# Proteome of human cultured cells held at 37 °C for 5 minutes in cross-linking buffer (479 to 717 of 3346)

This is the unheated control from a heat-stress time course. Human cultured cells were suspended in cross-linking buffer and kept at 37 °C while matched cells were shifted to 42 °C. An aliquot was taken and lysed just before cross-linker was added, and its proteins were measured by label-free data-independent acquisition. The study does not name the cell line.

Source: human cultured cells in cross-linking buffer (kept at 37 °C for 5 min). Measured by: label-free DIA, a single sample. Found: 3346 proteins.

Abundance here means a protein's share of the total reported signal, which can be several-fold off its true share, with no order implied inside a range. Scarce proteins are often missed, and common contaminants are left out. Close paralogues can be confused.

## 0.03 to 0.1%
{"symbol": "ACOT9", "accession": "Q9Y305", "name": "Acyl-coenzyme A thioesterase 9, mitochondrial"}
{"symbol": "ACSL4", "accession": "O60488", "name": "Long-chain-fatty-acid--CoA ligase 4"}
{"symbol": "AKT1S1", "accession": "Q96B36", "name": "Proline-rich AKT1 substrate 1"}
{"symbol": "APEH", "accession": "P13798", "name": "Acylamino-acid-releasing enzyme"}
{"symbol": "ARF3/ARF4/ARF5/…", "accession": "P61204", "name": "ADP-ribosylation factor 3"}
{"symbol": "ATIC", "accession": "P31939", "name": "Bifunctional purine biosynthesis protein ATIC"}
{"symbol": "BYSL", "accession": "Q13895", "name": "Bystin"}
{"symbol": "CALM2/TNNC2/CALM3/…", "accession": "P0DP24", "name": "Calmodulin-2"}
{"symbol": "CAPRIN1", "accession": "Q14444", "name": "Caprin-1"}
{"symbol": "CAT", "accession": "P04040", "name": "Catalase"}
{"symbol": "CCAR1", "accession": "Q8IX12", "name": "Cell division cycle and apoptosis regulator protein 1"}
{"symbol": "CLIC1", "accession": "O00299", "name": "Chloride intracellular channel protein 1"}
{"symbol": "CNPY2", "accession": "Q9Y2B0", "name": "Protein canopy homolog 2"}
{"symbol": "COX5A", "accession": "P20674", "name": "Cytochrome c oxidase subunit 5A, mitochondrial"}
{"symbol": "CPT1A", "accession": "P50416", "name": "Carnitine O-palmitoyltransferase 1, liver isoform"}
{"symbol": "CSE1L", "accession": "P55060", "name": "Exportin-2"}
{"symbol": "CTPS1/CTPS2", "accession": "P17812", "name": "CTP synthase 1"}
{"symbol": "CTSZ", "accession": "Q9UBR2", "name": "Cathepsin Z"}
{"symbol": "CUL2", "accession": "Q13617", "name": "Cullin-2"}
{"symbol": "CYB5R3", "accession": "P00387", "name": "NADH-cytochrome b5 reductase 3"}
{"symbol": "DDOST", "accession": "P39656", "name": "Dolichyl-diphosphooligosaccharide--protein glycosyltransferase 48 kDa subunit"}
{"symbol": "DDX1", "accession": "Q92499", "name": "ATP-dependent RNA helicase DDX1"}
{"symbol": "DDX3Y/DDX3X", "accession": "O15523", "name": "ATP-dependent RNA helicase DDX3Y"}
{"symbol": "DHX30", "accession": "Q7L2E3", "name": "ATP-dependent RNA helicase DHX30"}
{"symbol": "DNAJC3", "accession": "Q13217", "name": "DnaJ homolog subfamily C member 3"}
{"symbol": "EBNA1BP2", "accession": "Q99848", "name": "Probable rRNA-processing protein EBP2"}
{"symbol": "EIF3B", "accession": "P55884", "name": "Eukaryotic translation initiation factor 3 subunit B"}
{"symbol": "EIF3E", "accession": "P60228", "name": "Eukaryotic translation initiation factor 3 subunit E"}
{"symbol": "EIF3F", "accession": "O00303", "name": "Eukaryotic translation initiation factor 3 subunit F"}
{"symbol": "EZR", "accession": "P15311", "name": "Ezrin"}
{"symbol": "FAM20B", "accession": "O75063", "name": "Glycosaminoglycan xylosylkinase"}
{"symbol": "FOLR1", "accession": "P15328", "name": "Folate receptor alpha"}
{"symbol": "GOT1", "accession": "P17174", "name": "Aspartate aminotransferase, cytoplasmic"}
{"symbol": "GSTK1", "accession": "Q9Y2Q3", "name": "Glutathione S-transferase kappa 1"}
{"symbol": "GTF2I", "accession": "P78347", "name": "General transcription factor II-I"}
{"symbol": "HDLBP", "accession": "Q00341", "name": "Vigilin"}
{"symbol": "HK2", "accession": "P52789", "name": "Hexokinase-2"}
{"symbol": "HNRNPA1L3/HNRNPA1/HNRNPA1L2", "accession": "A0A2R8Y4L2", "name": "Heterogeneous nuclear ribonucleoprotein A1-like 3"}
{"symbol": "HSPA2", "accession": "P54652", "name": "Heat shock-related 70 kDa protein 2"}
{"symbol": "IARS2", "accession": "Q9NSE4", "name": "Isoleucine--tRNA ligase, mitochondrial"}
{"symbol": "IDH1", "accession": "O75874", "name": "Isocitrate dehydrogenase [NADP] cytoplasmic"}
{"symbol": "IDH2", "accession": "P48735", "name": "Isocitrate dehydrogenase [NADP], mitochondrial"}
{"symbol": "IDI1", "accession": "Q13907", "name": "Isopentenyl-diphosphate Delta-isomerase 1"}
{"symbol": "IGF2BP1/IGF2BP2/IGF2BP3", "accession": "Q9NZI8", "name": "Insulin-like growth factor 2 mRNA-binding protein 1"}
{"symbol": "KPNA2", "accession": "P52292", "name": "Importin subunit alpha-1"}
{"symbol": "KYNU", "accession": "Q16719", "name": "Kynureninase"}
{"symbol": "LMNB2", "accession": "Q03252", "name": "Lamin-B2"}
{"symbol": "LMO7", "accession": "Q8WWI1", "name": "LIM domain only protein 7"}
{"symbol": "LYN/FGFR2/HCK/…", "accession": "P07948", "name": "Tyrosine-protein kinase Lyn"}
{"symbol": "MCM3", "accession": "P25205", "name": "DNA replication licensing factor MCM3"}
{"symbol": "MDH1", "accession": "P40925", "name": "Malate dehydrogenase, cytoplasmic"}
{"symbol": "MYO1E", "accession": "Q12965", "name": "Unconventional myosin-Ie"}
{"symbol": "NASP", "accession": "P49321", "name": "Nuclear autoantigenic sperm protein"}
{"symbol": "NDUFAF7", "accession": "Q7L592", "name": "Protein arginine methyltransferase NDUFAF7, mitochondrial"}
{"symbol": "NOMO3/NOMO1/NOMO2", "accession": "P69849", "name": "BOS complex subunit NOMO3"}
{"symbol": "NSDHL", "accession": "Q15738", "name": "Sterol-4-alpha-carboxylate 3-dehydrogenase, decarboxylating"}
{"symbol": "NUP107", "accession": "P57740", "name": "Nuclear pore complex protein Nup107"}
{"symbol": "NUP133", "accession": "Q8WUM0", "name": "Nuclear pore complex protein Nup133"}
{"symbol": "OGDH", "accession": "Q02218", "name": "2-oxoglutarate dehydrogenase complex component E1"}
{"symbol": "PARK7", "accession": "Q99497", "name": "Parkinson disease protein 7"}
{"symbol": "PDCD6IP", "accession": "Q8WUM4", "name": "Programmed cell death 6-interacting protein"}
{"symbol": "PDHA1", "accession": "P08559", "name": "Pyruvate dehydrogenase E1 component subunit alpha, somatic form, mitochondrial"}
{"symbol": "PITRM1", "accession": "Q5JRX3", "name": "Presequence protease, mitochondrial"}
{"symbol": "PLOD2", "accession": "O00469", "name": "Procollagen-lysine,2-oxoglutarate 5-dioxygenase 2"}
{"symbol": "PPA1", "accession": "Q15181", "name": "Inorganic pyrophosphatase"}
{"symbol": "PRPF19", "accession": "Q9UMS4", "name": "Pre-mRNA-processing factor 19"}
{"symbol": "PSMA5", "accession": "P28066", "name": "Proteasome subunit alpha type-5"}
{"symbol": "PSMC3", "accession": "P17980", "name": "26S proteasome regulatory subunit 6A"}
{"symbol": "PSMC6", "accession": "P62333", "name": "26S proteasome regulatory subunit 10B"}
{"symbol": "PSMD2", "accession": "Q13200", "name": "26S proteasome non-ATPase regulatory subunit 2"}
{"symbol": "PSMD5", "accession": "Q16401", "name": "26S proteasome non-ATPase regulatory subunit 5"}
{"symbol": "PTBP3", "accession": "O95758", "name": "Polypyrimidine tract-binding protein 3"}
{"symbol": "RAB2A/RAB2B", "accession": "P61019", "name": "Ras-related protein Rab-2A"}
{"symbol": "RAB33B", "accession": "Q9H082", "name": "Ras-related protein Rab-33B"}
{"symbol": "RAB3D/RAB3B/RAB35/…", "accession": "O95716", "name": "Ras-related protein Rab-3D"}
{"symbol": "RALY", "accession": "Q9UKM9", "name": "RNA-binding protein Raly"}
{"symbol": "RPS10", "accession": "P46783", "name": "Small ribosomal subunit protein eS10"}
{"symbol": "RPS12", "accession": "P25398", "name": "Small ribosomal subunit protein eS12"}
{"symbol": "SEC23A", "accession": "Q15436", "name": "Protein transport protein Sec23A"}
{"symbol": "SEC31A", "accession": "O94979", "name": "Protein transport protein Sec31A"}
{"symbol": "SEPTIN9", "accession": "Q9UHD8", "name": "Septin-9"}
{"symbol": "SF3A1", "accession": "Q15459", "name": "Splicing factor 3A subunit 1"}
{"symbol": "SFXN1", "accession": "Q9H9B4", "name": "Sideroflexin-1"}
{"symbol": "SLIRP", "accession": "Q9GZT3", "name": "SRA stem-loop-interacting RNA-binding protein, mitochondrial"}
{"symbol": "SRSF7", "accession": "Q16629", "name": "Serine/arginine-rich splicing factor 7"}
{"symbol": "SSRP1", "accession": "Q08945", "name": "FACT complex subunit SSRP1"}
{"symbol": "ST13P4/ST13/ST13P5", "accession": "Q8IZP2", "name": "Putative protein FAM10A4"}
{"symbol": "SUB1", "accession": "P53999", "name": "Activated RNA polymerase II transcriptional coactivator p15"}
{"symbol": "TCOF1", "accession": "Q13428", "name": "Treacle protein"}
{"symbol": "TFB2M", "accession": "Q9H5Q4", "name": "Dimethyladenosine transferase 2, mitochondrial"}
{"symbol": "TMED10", "accession": "P49755", "name": "Transmembrane emp24 domain-containing protein 10"}
{"symbol": "TOP1", "accession": "P11387", "name": "DNA topoisomerase 1"}
{"symbol": "TOP2A", "accession": "P11388", "name": "DNA topoisomerase 2-alpha"}
{"symbol": "TPM3/TPM1/TPM2/…", "accession": "P06753", "name": "Tropomyosin alpha-3 chain"}
{"symbol": "TPM4", "accession": "P67936", "name": "Tropomyosin alpha-4 chain"}
{"symbol": "TUBB6", "accession": "Q9BUF5", "name": "Tubulin beta-6 chain"}
{"symbol": "VAPA", "accession": "Q9P0L0", "name": "Vesicle-associated membrane protein-associated protein A"}

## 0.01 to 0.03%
{"symbol": "ACACA", "accession": "Q13085", "description": "Acetyl-CoA carboxylase 1"}
{"symbol": "AHSA1", "accession": "O95433", "description": "Activator of 90 kDa heat shock protein ATPase homolog 1"}
{"symbol": "AIMP1", "accession": "Q12904", "description": "Aminoacyl tRNA synthase complex-interacting multifunctional protein 1"}
{"symbol": "ALDOC", "accession": "P09972", "description": "Fructose-bisphosphate aldolase C"}
{"symbol": "ANXA6", "accession": "P08133", "description": "Annexin A6"}
{"symbol": "ARCN1", "accession": "P48444", "description": "Coatomer subunit delta"}
{"symbol": "ARPC4", "accession": "P59998", "description": "Actin-related protein 2/3 complex subunit 4"}
{"symbol": "ASNS", "accession": "P08243", "description": "Asparagine synthetase [glutamine-hydrolyzing]"}
{"symbol": "ATP1A2/ATP4A/ATP1A1/…", "accession": "P50993", "description": "Sodium/potassium-transporting ATPase subunit alpha-2"}
{"symbol": "ATP1B3", "accession": "P54709", "description": "Sodium/potassium-transporting ATPase subunit beta-3"}
{"symbol": "ATP2A3/ATP2A1/ATP2A2", "accession": "Q93084", "description": "Sarcoplasmic/endoplasmic reticulum calcium ATPase 3"}
{"symbol": "ATP5MG", "accession": "O75964", "description": "ATP synthase F(0) complex subunit g, mitochondrial"}
{"symbol": "ATXN2L", "accession": "Q8WWM7", "description": "Ataxin-2-like protein"}
{"symbol": "BAZ1B", "accession": "Q9UIG0", "description": "Tyrosine-protein kinase BAZ1B"}
{"symbol": "CAST", "accession": "P20810", "description": "Calpastatin"}
{"symbol": "CCDC51", "accession": "Q96ER9", "description": "Mitochondrial potassium channel"}
{"symbol": "CD109", "accession": "Q6YHK3", "description": "CD109 antigen"}
{"symbol": "CDC37", "accession": "Q16543", "description": "Hsp90 co-chaperone Cdc37"}
{"symbol": "CLTA", "accession": "P09496", "description": "Clathrin light chain A"}
{"symbol": "COX5B", "accession": "P10606", "description": "Cytochrome c oxidase subunit 5B, mitochondrial"}
{"symbol": "CTSD", "accession": "P07339", "description": "Cathepsin D"}
{"symbol": "DARS2", "accession": "Q6PI48", "description": "Aspartate--tRNA ligase, mitochondrial"}
{"symbol": "DCTN2", "accession": "Q13561", "description": "Dynactin subunit 2"}
{"symbol": "DDX54", "accession": "Q8TDD1", "description": "ATP-dependent RNA helicase DDX54"}
{"symbol": "DEK", "accession": "P35659", "description": "Protein DEK"}
{"symbol": "DLD", "accession": "P09622", "description": "Dihydrolipoyl dehydrogenase, mitochondrial"}
{"symbol": "DLST", "accession": "P36957", "description": "Dihydrolipoyllysine-residue succinyltransferase component of 2-oxoglutarate dehydrogenase complex, mitochondrial"}
{"symbol": "DTYMK", "accession": "P23919", "description": "Thymidylate kinase"}
{"symbol": "DUT", "accession": "P33316", "description": "Deoxyuridine 5'-triphosphate nucleotidohydrolase, mitochondrial"}
{"symbol": "ECI2", "accession": "O75521", "description": "Enoyl-CoA delta isomerase 2"}
{"symbol": "ECPAS", "accession": "Q5VYK3", "description": "Proteasome adapter and scaffold protein ECM29"}
{"symbol": "EIF3L", "accession": "Q9Y262", "description": "Eukaryotic translation initiation factor 3 subunit L"}
{"symbol": "FARSB", "accession": "Q9NSD9", "description": "Phenylalanine--tRNA ligase beta subunit"}
{"symbol": "FDPS", "accession": "P14324", "description": "Farnesyl pyrophosphate synthase"}
{"symbol": "FEN1", "accession": "P39748", "description": "Flap endonuclease 1"}
{"symbol": "FLII", "accession": "Q13045", "description": "Protein flightless-1 homolog"}
{"symbol": "FUS", "accession": "P35637", "description": "RNA-binding protein FUS"}
{"symbol": "G3BP1", "accession": "Q13283", "description": "Ras GTPase-activating protein-binding protein 1"}
{"symbol": "GDI1/GDI2", "accession": "P31150", "description": "Rab GDP dissociation inhibitor alpha"}
{"symbol": "GFM1", "accession": "Q96RP9", "description": "Elongation factor G, mitochondrial"}
{"symbol": "GFPT1", "accession": "Q06210", "description": "Glutamine--fructose-6-phosphate aminotransferase [isomerizing] 1"}
{"symbol": "GNL3", "accession": "Q9BVP2", "description": "Guanine nucleotide-binding protein-like 3"}
{"symbol": "GNS", "accession": "P15586", "description": "N-acetylglucosamine-6-sulfatase"}
{"symbol": "GPD2", "accession": "P43304", "description": "Glycerol-3-phosphate dehydrogenase, mitochondrial"}
{"symbol": "GTF3C1", "accession": "Q12789", "description": "General transcription factor 3C polypeptide 1"}
{"symbol": "GTPBP4", "accession": "Q9BZE4", "description": "GTP-binding protein 4"}
{"symbol": "HDGF", "accession": "P51858", "description": "Hepatoma-derived growth factor"}
{"symbol": "HLTF", "accession": "Q14527", "description": "Helicase-like transcription factor"}
{"symbol": "HMGB2/HMGB1P1/HMGB1", "accession": "P26583", "description": "High mobility group protein B2"}
{"symbol": "HNRNPUL2", "accession": "Q1KMD3", "description": "Heterogeneous nuclear ribonucleoprotein U-like protein 2"}
{"symbol": "HSDL2", "accession": "Q6YN16", "description": "Hydroxysteroid dehydrogenase-like protein 2"}
{"symbol": "HSPA1L", "accession": "P34931", "description": "Heat shock 70 kDa protein 1-like"}
{"symbol": "IFI16", "accession": "Q16666", "description": "Gamma-interferon-inducible protein 16"}
{"symbol": "IPO7", "accession": "O95373", "description": "Importin-7"}
{"symbol": "ITPR3", "accession": "Q14573", "description": "Inositol 1,4,5-trisphosphate-gated calcium channel ITPR3"}
{"symbol": "KIF5B", "accession": "P33176", "description": "Kinesin-1 heavy chain"}
{"symbol": "LMAN1", "accession": "P49257", "description": "Protein ERGIC-53"}
{"symbol": "LMAN2", "accession": "Q12907", "description": "Vesicular integral-membrane protein VIP36"}
{"symbol": "LTA4H", "accession": "P09960", "description": "Leukotriene A-4 hydrolase"}
{"symbol": "LUC7L2", "accession": "Q9Y383", "description": "Putative RNA-binding protein Luc7-like 2"}
{"symbol": "MAT2A", "accession": "P31153", "description": "S-adenosylmethionine synthase isoform type-2"}
{"symbol": "MCAM", "accession": "P43121", "description": "Cell surface glycoprotein MUC18"}
{"symbol": "MCCC2", "accession": "Q9HCC0", "description": "Methylcrotonoyl-CoA carboxylase beta chain, mitochondrial"}
{"symbol": "MCM6", "accession": "Q14566", "description": "DNA replication licensing factor MCM6"}
{"symbol": "MIPEP", "accession": "Q99797", "description": "Mitochondrial intermediate peptidase"}
{"symbol": "MISP", "accession": "Q8IVT2", "description": "Mitotic interactor and substrate of PLK1"}
{"symbol": "MOGS", "accession": "Q13724", "description": "Mannosyl-oligosaccharide glucosidase"}
{"symbol": "MRPL16", "accession": "Q9NX20", "description": "Large ribosomal subunit protein uL16m"}
{"symbol": "MSH6", "accession": "P52701", "description": "DNA mismatch repair protein Msh6"}
{"symbol": "MTAP", "accession": "Q13126", "description": "S-methyl-5'-thioadenosine phosphorylase"}
{"symbol": "MYG1", "accession": "Q9HB07", "description": "MYG1 exonuclease"}
{"symbol": "NAP1L4", "accession": "Q99733", "description": "Nucleosome assembly protein 1-like 4"}
{"symbol": "NDUFS1", "accession": "P28331", "description": "NADH-ubiquinone oxidoreductase 75 kDa subunit, mitochondrial"}
{"symbol": "NUP214", "accession": "P35658", "description": "Nuclear pore complex protein Nup214"}
{"symbol": "P3H1", "accession": "Q32P28", "description": "Prolyl 3-hydroxylase 1"}
{"symbol": "PDCD6", "accession": "O75340", "description": "Programmed cell death protein 6"}
{"symbol": "PDS5A", "accession": "Q29RF7", "description": "Sister chromatid cohesion protein PDS5 homolog A"}
{"symbol": "PDXDC1", "accession": "Q6P996", "description": "Pyridoxal-dependent decarboxylase domain-containing protein 1"}
{"symbol": "PGRMC1", "accession": "O00264", "description": "Membrane-associated progesterone receptor component 1"}
{"symbol": "PICALM", "accession": "Q13492", "description": "Phosphatidylinositol-binding clathrin assembly protein"}
{"symbol": "PLXNB2", "accession": "O15031", "description": "Plexin-B2"}
{"symbol": "PMPCB", "accession": "O75439", "description": "Mitochondrial-processing peptidase subunit beta"}
{"symbol": "POLR2B", "accession": "P30876", "description": "DNA-directed RNA polymerase II subunit RPB2"}
{"symbol": "PON2", "accession": "Q15165", "description": "Serum paraoxonase/arylesterase 2"}
{"symbol": "PRKAR2A", "accession": "P13861", "description": "cAMP-dependent protein kinase type II-alpha regulatory subunit"}
{"symbol": "PSAT1", "accession": "Q9Y617", "description": "Phosphoserine aminotransferase"}
{"symbol": "PSMA3", "accession": "P25788", "description": "Proteasome subunit alpha type-3"}
{"symbol": "PSMA4", "accession": "P25789", "description": "Proteasome subunit alpha type-4"}
{"symbol": "PSMB5", "accession": "P28074", "description": "Proteasome subunit beta type-5"}
{"symbol": "PSMC1", "accession": "P62191", "description": "26S proteasome regulatory subunit 4"}
{"symbol": "PSMC2", "accession": "P35998", "description": "26S proteasome regulatory subunit 7"}
{"symbol": "PSMC4", "accession": "P43686", "description": "26S proteasome regulatory subunit 6B"}
{"symbol": "PSMC5", "accession": "P62195", "description": "26S proteasome regulatory subunit 8"}
{"symbol": "PSMD13", "accession": "Q9UNM6", "description": "26S proteasome non-ATPase regulatory subunit 13"}
{"symbol": "PSMD3", "accession": "O43242", "description": "26S proteasome non-ATPase regulatory subunit 3"}
{"symbol": "PTBP2", "accession": "Q9UKA9", "description": "Polypyrimidine tract-binding protein 2"}
{"symbol": "PUF60", "accession": "Q9UHX1", "description": "Poly(U)-binding-splicing factor PUF60"}
{"symbol": "RAB1A/RAB1C/RAB1B", "accession": "P62820", "description": "Ras-related protein Rab-1A"}
{"symbol": "RAB21", "accession": "Q9UL25", "description": "Ras-related protein Rab-21"}
{"symbol": "RANBP1", "accession": "P43487", "description": "Ran-specific GTPase-activating protein"}
{"symbol": "RBM27", "accession": "Q9P2N5", "description": "RNA-binding protein 27"}
{"symbol": "RECQL", "accession": "P46063", "description": "ATP-dependent DNA helicase Q1"}
{"symbol": "RFC4", "accession": "P35249", "description": "Replication factor C subunit 4"}
{"symbol": "RHOC/RHOA", "accession": "P08134", "description": "Rho-related GTP-binding protein RhoC"}
{"symbol": "RNF213", "accession": "Q63HN8", "description": "E3 ubiquitin-protein ligase RNF213"}
{"symbol": "RNPS1", "accession": "Q15287", "description": "RNA-binding protein with serine-rich domain 1"}
{"symbol": "RPL32", "accession": "P62910", "description": "Large ribosomal subunit protein eL32"}
{"symbol": "RPL34", "accession": "P49207", "description": "Large ribosomal subunit protein eL34"}
{"symbol": "RPN2", "accession": "P04844", "description": "Dolichyl-diphosphooligosaccharide--protein glycosyltransferase subunit 2"}
{"symbol": "RPS23", "accession": "P62266", "description": "Small ribosomal subunit protein uS12"}
{"symbol": "RPS24", "accession": "P62847", "description": "Small ribosomal subunit protein eS24"}
{"symbol": "RPS28", "accession": "P62857", "description": "Small ribosomal subunit protein eS28"}
{"symbol": "RRAGB/RRAGA", "accession": "Q5VZM2", "description": "Ras-related GTP-binding protein B"}
{"symbol": "RRM1", "accession": "P23921", "description": "Ribonucleoside-diphosphate reductase large subunit"}
{"symbol": "SEPTIN2", "accession": "Q15019", "description": "Septin-2"}
{"symbol": "SFXN3", "accession": "Q9BWM7", "description": "Sideroflexin-3"}
{"symbol": "SLC4A7", "accession": "Q9Y6M7", "description": "Sodium bicarbonate cotransporter 3"}
{"symbol": "SMARCA5", "accession": "O60264", "description": "SWI/SNF-related matrix-associated actin-dependent regulator of chromatin subfamily A member 5"}
{"symbol": "SMC2", "accession": "O95347", "description": "Structural maintenance of chromosomes protein 2"}
{"symbol": "SQOR", "accession": "Q9Y6N5", "description": "Sulfide:quinone oxidoreductase, mitochondrial"}
{"symbol": "SRP14", "accession": "P37108", "description": "Signal recognition particle 14 kDa protein"}
{"symbol": "SRSF2/SRSF8", "accession": "Q01130", "description": "Serine/arginine-rich splicing factor 2"}
{"symbol": "SRSF4/SRSF5/SRSF6", "accession": "Q08170", "description": "Serine/arginine-rich splicing factor 4"}
{"symbol": "STX7", "accession": "O15400", "description": "Syntaxin-7"}
{"symbol": "SUPT16H", "accession": "Q9Y5B9", "description": "FACT complex subunit SPT16"}
{"symbol": "SUPV3L1", "accession": "Q8IYB8", "description": "ATP-dependent RNA helicase SUPV3L1, mitochondrial"}
{"symbol": "SURF4", "accession": "O15260", "description": "Surfeit locus protein 4"}
{"symbol": "SYNE2", "accession": "Q8WXH0", "description": "Nesprin-2"}
{"symbol": "THOC5", "accession": "Q13769", "description": "THO complex subunit 5"}
{"symbol": "TKFC", "accession": "Q3LXA3", "description": "Triokinase/FMN cyclase"}
{"symbol": "TXNRD1/TXNRD2", "accession": "Q16881", "description": "Thioredoxin reductase 1, cytoplasmic"}
{"symbol": "UBA2", "accession": "Q9UBT2", "description": "SUMO-activating enzyme subunit 2"}
{"symbol": "UBR4", "accession": "Q5T4S7", "description": "E3 ubiquitin-protein ligase UBR4"}
{"symbol": "UGP2", "accession": "Q16851", "description": "UTP--glucose-1-phosphate uridylyltransferase"}
{"symbol": "UPF1", "accession": "Q92900", "description": "Regulator of nonsense transcripts 1"}
{"symbol": "UQCRFS1P1/UQCRFS1", "accession": "P0C7P4", "description": "Putative cytochrome b-c1 complex subunit Rieske-like protein 1"}
{"symbol": "USO1", "accession": "O60763", "description": "General vesicular transport factor p115"}
{"symbol": "UTP15", "accession": "Q8TED0", "description": "U3 small nucleolar RNA-associated protein 15 homolog"}
{"symbol": "WDHD1", "accession": "O75717", "description": "WD repeat and HMG-box DNA-binding protein 1"}
{"symbol": "YWHAG", "accession": "P61981", "description": "14-3-3 protein gamma"}
{"symbol": "ZC3HAV1", "accession": "Q7Z2W4", "description": "Zinc finger CCCH-type antiviral protein 1"}
{"symbol": "ZNG1A/ZNG1F/ZNG1B/…", "accession": "Q9BRT8", "description": "Zinc-regulated GTPase metalloprotein activator 1A"}